**TG 18:3_36:2**

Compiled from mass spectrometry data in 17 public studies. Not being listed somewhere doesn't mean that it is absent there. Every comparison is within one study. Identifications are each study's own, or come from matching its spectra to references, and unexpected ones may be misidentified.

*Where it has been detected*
- blood plasma (Homo sapiens) — 4 studies
- liver (Mus musculus) — 2 studies
- blood plasma (Mus musculus) — 2 studies
- blood serum (Bos taurus) — 1 study
- blood serum (Homo sapiens) — 1 study
- umbilical cord blood plasma (Homo sapiens) — 1 study
- MCF-7 cells (Homo sapiens) — 1 study
- T-47D cells (Homo sapiens) — 1 study
- A549 cells (Homo sapiens) — 1 study
- liver tumor (Mus musculus) — 1 study
- white adipose tissue (Myotis lucifugus) — 1 study
- liver (Rattus norvegicus) — 1 study

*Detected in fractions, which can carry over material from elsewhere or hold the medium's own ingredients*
- SH-SY5Y cells, endolysosomes (Homo sapiens) — 1 study

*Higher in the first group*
- long-chain triglyceride ketogenic diet vs control diet, in plasma of mice bearing A375 human melanoma xenografts: 2.5x (n=11)
- LCT-MCT ketogenic diet vs control diet, in plasma of mice bearing A375 human melanoma xenografts: 2.1x (n=10)
- long-chain triglyceride ketogenic diet vs control diet, in plasma of mice bearing WM3000 human melanoma xenografts: 3.3x (n=12)
- LCT-MCT ketogenic diet vs control diet, in plasma of mice bearing WM3000 human melanoma xenografts: 3.3x (n=12); this study has 2 more such comparisons
- streptozotocin-induced diabetes (16 weeks) vs non-diabetic vehicle, in blood plasma of adult male FVB/NJ mice: 3.7x (n=6)
- TLR2 ligand (48 h) vs no ligand, both preloaded with acetylated LDL, in bone marrow-derived macrophages from male C57BL/6J mice: 1.6x (n=4)
- TLR3 ligand (48 h) vs no ligand, both preloaded with acetylated LDL, in bone marrow-derived macrophages from male C57BL/6J mice: 5x (n=4)
- TLR4 ligand (48 h) vs no ligand, both preloaded with acetylated LDL, in bone marrow-derived macrophages from male C57BL/6J mice: 14x (n=4)
- TLR7 ligand (48 h) vs no ligand, both preloaded with acetylated LDL, in bone marrow-derived macrophages from male C57BL/6J mice: 10x (n=4)
- TLR9 ligand (48 h) vs no ligand, both preloaded with acetylated LDL, in bone marrow-derived macrophages from male C57BL/6J mice: 2.2x (n=4)
- high fat diet vs control diet, both PBS injected, in liver of adult male C57BL/6N mice: 3x (n=4)
- giredestrant plus palbociclib (7 days) vs DMSO, in human MCF-7 breast cancer cells: 2.7x (n=4)